== CTP1 overexpression in Saccharomyces cerevisiae mct1 deletion cells on raffinose ==

BY4743 yeast lacking MCT1, an enzyme of mitochondrial fatty acid synthesis, carried either an empty plasmid or a plasmid overexpressing CTP1. Cells were sampled about 8 h after transfer from glucose to raffinose medium. Ctp1 exchanges citrate and other tricarboxylates across the mitochondrial inner membrane. Raising its level tests whether citrate movement out of mitochondria affects how mct1 mutants adapt to respiratory growth.

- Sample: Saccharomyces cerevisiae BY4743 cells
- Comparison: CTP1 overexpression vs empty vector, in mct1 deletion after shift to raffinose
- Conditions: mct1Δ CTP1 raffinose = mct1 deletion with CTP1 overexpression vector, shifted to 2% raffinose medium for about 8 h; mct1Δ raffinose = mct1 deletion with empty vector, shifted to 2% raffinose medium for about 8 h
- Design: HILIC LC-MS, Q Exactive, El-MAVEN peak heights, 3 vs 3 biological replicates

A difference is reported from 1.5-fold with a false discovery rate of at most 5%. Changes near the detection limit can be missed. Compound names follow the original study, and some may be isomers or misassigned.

Of 29 compounds compared, none was higher and 1 lower in “mct1Δ CTP1 raffinose” than in “mct1Δ raffinose”.

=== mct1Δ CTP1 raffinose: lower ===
Adenosine: 2.7x.

Adenosine is lower with CTP1 overexpression. This is a single, modest change in a low-intensity nucleoside, and it has no obvious direct link to citrate transport.